# MFSD6 (Major facilitator superfamily domain-containing protein 6), Homo sapiens [Q6ZSS7]

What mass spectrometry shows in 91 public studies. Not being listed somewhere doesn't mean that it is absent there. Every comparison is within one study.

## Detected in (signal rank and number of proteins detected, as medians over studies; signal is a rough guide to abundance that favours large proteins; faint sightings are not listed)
cerebellum: rank 1700 of 3700 (1 study)
craniopharyngioma: rank 1800 of 3600 (1 study)
platelets: rank 1900 of 3600 (2 studies, 1800 to 2000)
prostate cancer organoids: rank 2800 of 7100 (1 study)
organotypic epidermis: rank 2800 of 6700 (1 study)
temporal cortex: rank 2400 of 4800 (2 studies, 1800 to 2900)
brainstem: rank 2200 of 4000 (1 study)
pheochromocytoma cells: rank 2100 of 3600 (1 study)
mammary xenograft tumor (Homo sapiens with Mus musculus): rank 3600 of 8100 (1 study)
olfactory bulb: rank 2300 of 3300 (1 study)
frontal cortex: rank 3100 of 5500 (2 studies, 2200 to 4100)
MDA-MB-231 cells: rank 4100 of 9300 (3 studies, 3200 to 6000)
COR-L24 cells: rank 3900 of 8500 (1 study)
1321N1 cells: rank 4400 of 11000 (1 study)
perirhinal cortex: rank 3000 of 4900 (1 study)
thyroid gland: rank 2700 of 4000 (1 study)
entorhinal cortex: rank 3000 of 4800 (1 study)
sperm: rank 3600 of 6800 (2 studies, 2900 to 4300)
head and neck squamous cell carcinoma tumor: rank 4200 of 9200 (1 study)
prefrontal cortex: rank 4100 of 8500 (1 study)
HEL cells: rank 3300 of 5500 (1 study)
skin organoid epidermis: rank 3900 of 7100 (1 study)
pancreatic neuroendocrine neoplasm: rank 3900 of 7000 (1 study)
HMy2.C1R cells: rank 4300 of 7700 (1 study)
SW480 cells: rank 4200 of 7500 (2 studies, 2900 to 5600)
transplanted colon organoids: rank 4200 of 6700 (1 study)
jejunal enteroids: rank 4200 of 6700 (1 study)
MCF10A cells: rank 4600 of 7800 (2 studies, 4100 to 5100)
CD4+ T cells: rank 4600 of 7700 (2 studies, 4300 to 4800)
colon goblet cells: rank 4300 of 6800 (1 study)
CD8+ CAR-T cells: rank 4200 of 6400 (1 study)
SU.86.86 cells: rank 4800 of 7900 (1 study)
peripheral blood mononuclear cells: rank 4400 of 6500 (2 studies, 4200 to 4600)
MCF7 cells: rank 5100 of 8900 (1 study)
LS180 cells: rank 5700 of 11000 (1 study)
TT cells: rank 4900 of 8100 (1 study)
MDA-MB-468 cells: rank 5700 of 11000 (1 study)
Jurkat cells: rank 4800 of 7500 (1 study)
KBM-7 cells: rank 4900 of 7500 (1 study)
colon organoids: rank 5000 of 7500 (1 study)
A549 cells: rank 5300 of 8400 (2 studies, 5100 to 5600)
HEK293 cells: rank 5300 of 8100 (2 studies, 4800 to 5900)
NCI-H929 cells: rank 5500 of 8500 (1 study)
LS1034 cells: rank 5300 of 7900 (1 study)
LM2 cells: rank 5100 of 7400 (1 study)
Merkel cell carcinoma xenograft tumor (Homo sapiens with Mus musculus): rank 6200 of 11000 (1 study)
A549 cells (Homo sapiens with Influenza A virus): rank 5600 of 8800 (2 studies, 5400 to 5900)
colorectal tumor: rank 6000 of 10000 (1 study)
HT-29 cells: rank 5900 of 9400 (2 studies, 5600 to 6300)
ARPE-19 cells: rank 5600 of 8300 (1 study)
Huh7 cells: rank 5900 of 9100 (2 studies, 4700 to 7100)

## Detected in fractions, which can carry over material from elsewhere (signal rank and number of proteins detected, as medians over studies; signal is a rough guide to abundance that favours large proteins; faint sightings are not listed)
A549 cells, early endosomes (Homo sapiens with Influenza A virus): rank 1700 of 7400 (1 study)

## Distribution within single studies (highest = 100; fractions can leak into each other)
urinary tract cancer cells 100, pancreas cancer cell lines 88, central nervous system cancer cell lines 86, biliary tract cancer cell lines 84, down to soft tissue cancer cell lines 20
HCC70 cells 100, SK-BR-3 cells 80, HCC1954 cells 57, LCC2 cells 57, down to HCC1569 cells 32
HCC1419 cells 100, BT-20 cells 81, SUM149PT cells 67, HCC1143 cells 57, down to CAL-51 cells 27
TALL-104 cells 100, COG-LL-317 cells 78, CCRF-HSB-2 cells 62, CCRF-SB cells 60, down to MN-60 cells 21
COR-L24 cells 100, TT cells 51, SU.86.86 cells 45, KYSE-270 cells 13

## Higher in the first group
extracellular vesicles isolated from human amniotic fluid; term vs second trimester gestation: 2.7× (n=6)
primary B cells isolated from human peripheral blood and cultured; EBV infection (4 days) vs uninfected: 1.4× (n=3)
primary B cells isolated from human peripheral blood and cultured; EBV infection (7 days) vs uninfected: 1.8× (n=3)
primary B cells isolated from human peripheral blood and cultured; EBV infection (14 days) vs uninfected: 2.4× (n=3)
primary B cells isolated from human peripheral blood and cultured; EBV infection (28 days) vs uninfected: 2.2× (n=3)
human HEK293 cells; COX6B1 knockout vs wild type: 1.7× (n=3)
human HEK293 cells; ATP5F1B knockout vs wild type: 1.9× (n=3)
CD34-positive hematopoietic stem cells from mobilized peripheral blood of healthy donors, expanded in vitro; 14 days on 3D PDMS scaffolds vs day 0: 2.3× (n=4)
hepatic progenitor cells (day 9 of differentiation) derived from human embryonic stem cells; HNF4A DNA-binding domain deletion vs wild type, at day 9: quantified only in Day 9 DBD mutant (n=4)
NP-40-soluble fraction of human IMR90 lung fibroblasts; replicative senescent vs proliferative: 3.7× (n=4)
total lysate of human IMR90 lung fibroblasts; replicative senescent vs proliferative: 1.6× (n=4)
proliferative early-passage human IMR90 lung fibroblasts; serum starvation (0.01% FBS, 1 day) vs complete medium: 3.2× (n=3)
human IMR90 lung fibroblasts; replicative senescent vs proliferative cells: 1.6× (n=4)
human IMR90 lung fibroblasts; replicative senescence vs proliferative, both treated with 8 uM Bortezomib for 4 h: 1.5× (n=4)
human KOLF2.1J iPSCs differentiated into neurons in culture; day 14 of neuronal differentiation vs undifferentiated iPSCs: quantified only in day 14 (n=5)
human KOLF2.1J iPSCs differentiated into neurons in culture; day 21 of neuronal differentiation vs undifferentiated iPSCs: quantified only in day 21 (n=5)
human KOLF2.1J iPSCs differentiated into neurons in culture; day 28 of neuronal differentiation vs undifferentiated iPSCs: quantified only in day 28 (n=5)
lysosomes isolated by Lyso-IP from human K562 CRISPRi cells (total lysosomal extract); ATP6V1E1 knockdown vs non-targeting control: 1.6× (n=3)
human LNCaP cells grown in charcoal-stripped serum medium; 10 nM R1881 vs ethanol vehicle: 2× (n=3)
human LNCaP cells; compound T (48 h) vs DMSO: 1.5× (n=3)
human MDA-MB-231 breast cancer cells; palbociclib (7 days) vs DMSO, in serum-containing medium: 1.6× (n=2)
human PANC-1 pancreatic cancer cells; RMC-7977 (168 h) vs DMSO: 3.5× (n=3)
human pancreatic ductal adenocarcinoma cells; sotorasib (5 days) vs DMSO: 2× (n=3)
human PaTu-8902 pancreatic cancer cells; 500 nM brequinar (7 days) vs DMSO: 1.6× (n=3)
human PaTu-8902 pancreatic cancer cells; 5 uM brequinar (7 days) vs DMSO: 1.6× (n=3)
human RC-K8 lymphoma cell clones; ZNF217 knockout vs wild type: 2× (n=4)
human SH-SY5Y neuroblastoma cells; differentiation for 10 days vs undifferentiated, wild type: 1.7× (n=3)
human SU-DHL-6 diffuse large B cell lymphoma cells; DOT1L inhibitor plus EZH2 inhibitor vs DMSO: 1.7× (n=4)
human SW1222 colorectal cancer cells; acidic pH 6.4 vs pH 7.4, both in hypoxia: 2.1× (n=3)

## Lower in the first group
human clear cell renal cell carcinoma (ccRCC) cell line cells; STBD1 siRNA knockdown vs control siRNA: 2.4× (n=3)
human HEK293T cells; MARCHF6 knockout vs non-targeting control: 1.6× (n=3)
human induced pluripotent stem cells 201B7 vs human dermal fibroblasts HDF1388 in culture; iPSC 201B7 vs parental dermal fibroblasts: quantified only in Fibroblasts (n=3)
early-stage non-small cell lung cancer tumours; squamous cell carcinoma vs adenocarcinoma: 1.3× (n=32)
human PC3 prostate cancer cells vs human RWPE-1 benign prostate epithelial cells; PC3 prostate cancer cells vs benign RWPE-1 cells, both in MEM: 1.6× (n=3)
in vitro differentiated human SGBS adipocytes; 10 µM TBBPA vs DMSO (8 days): 1.7× (n=4)
in vitro differentiated human SGBS adipocytes; 10 µM TCBPA vs DMSO (8 days): 2× (n=4)
human U251 glioblastoma cells under continuous temozolomide treatment; temozolomide for 6 days vs untreated: 2× (n=5)
human U251 glioblastoma cells under continuous temozolomide treatment; temozolomide for 10 days vs untreated: 1.5× (n=5)

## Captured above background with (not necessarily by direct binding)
StcE E447D mucin pull-downs from human Capan-2 pancreatic cancer cell lysate vs human Capan-2 pancreatic cancer cell lysate; StcE E447D pull-down vs unenriched lysate: 480× (n=3)
cell surface of human 293T cells; biotinylated glycoproteins vs non-biotinylated background, TECPR2 mutant cells: quantified only in MUT surface (n=4)
StcE E447D mucin pull-downs from human K562 leukemia cell lysate vs human K562 leukemia cell lysate; StcE E447D pull-down vs unenriched lysate: 620× (n=3)
streptavidin pull-downs of newly synthesized extracellular matrix proteins from human NCI-H358 lung carcinoma cells grown in decellularized rat lung scaffolds; Ac4GalNAz-labelled pull-down vs vehicle (DMSO) pull-down: quantified only in scaffold Ac4GalNAz (n=3)
streptavidin pull-downs of newly synthesized extracellular matrix proteins from human NCI-H358 lung carcinoma cell tumoroids; Ac4GalNAz-labelled pull-down vs vehicle (DMSO) pull-down: 3.4× (n=4)
StcE E447D mucin pull-downs from human OVCAR-3 ovarian cancer cell lysate vs human OVCAR-3 ovarian cancer cell lysate; StcE E447D pull-down vs unenriched lysate: 610× (n=3)
streptavidin pull-downs from patient-derived glioblastoma culture U3047MG; endocytosed biotinylated capture vs control capture, hypoxia: quantified only in Endocytosed hypoxia (n=3)
StcE E447D mucin pull-downs from human SK-BR-3 breast cancer cell lysate vs human SK-BR-3 breast cancer cell lysate; StcE E447D pull-down vs unenriched lysate: 7300× (n=3)
streptavidin pull-downs from human U87MG glioma cells; endocytosed biotinylated capture vs control capture, normoxia: quantified only in Endocytosed normoxia (n=3)
streptavidin pull-downs from human U87MG glioma cells; endocytosed biotinylated capture vs control capture, hypoxia: quantified only in Endocytosed hypoxia (n=3)

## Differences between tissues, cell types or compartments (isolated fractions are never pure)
Homo sapiens CD4+ T cells; membrane/organelle fraction vs cytosol, resting cells: 2.5× higher (n=3)

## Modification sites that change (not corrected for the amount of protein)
S644 phosphorylation (Q6ZSS7): human cardiac myocytes (HCM) in culture; 10% serum (10 min) vs untreated: 2.9× higher (n=4)
S644 phosphorylation (Q6ZSS7): human DLD-1 cells; 10% serum (10 min) vs untreated: 2.8× higher (n=4)
S644 phosphorylation (Q6ZSS7): human HaCaT cells; 10% serum (10 min) vs untreated: 1.8× higher (n=4)
S644 phosphorylation (Q6ZSS7): human retinal pigment epithelial cells; USP7 inhibitor (2 h) vs untreated: 1.5× higher (n=3)
S644 phosphorylation (Q6ZSS7): human retinal pigment epithelial cells; USP7 inhibitor (4 h) vs untreated: 1.3× higher (n=2)
S733 phosphorylation (Q6ZSS7): human NCI-H358 lung cancer cells; MRTX1257 (72 h) vs DMSO: 1.3× higher (n=4)
S733 phosphorylation (Q6ZSS7): human Jurkat T cells; activation for 6 h vs unstimulated: 2.8× higher (n=3)
S733 phosphorylation (Q6ZSS7): human retinal pigment epithelial cells; okadaic acid vs untreated: 1.4× lower (n=3)
S733 phosphorylation (Q6ZSS7): human RPE1 epithelial cells; DYRK1B-SFB overexpression (doxycycline, 36 h) vs DYRK1B control line: 2.1× higher (n=2)
T10 phosphorylation (Q6ZSS7): human NCI-H358 lung cancer cells; MRTX1257 (24 h) vs DMSO: 1.7× higher (n=4)
T10 phosphorylation (Q6ZSS7): human NCI-H358 lung cancer cells; MRTX1257 (72 h) vs DMSO: 1.5× higher (n=4)
T10 phosphorylation (Q6ZSS7): human OVCAR5 ovarian cancer cells; cisplatin for 24 h vs untreated, V5 control cells: 1.7× lower (n=4)
T10 phosphorylation (Q6ZSS7): human OVCAR5 ovarian cancer cells; cisplatin for 24 h vs untreated, V5-CT45 cells: 2.2× lower (n=4)
T10 phosphorylation (Q6ZSS7): human RC-K8 lymphoma cell clones; ZNF217 knockout vs wild type: 2× higher (n=4)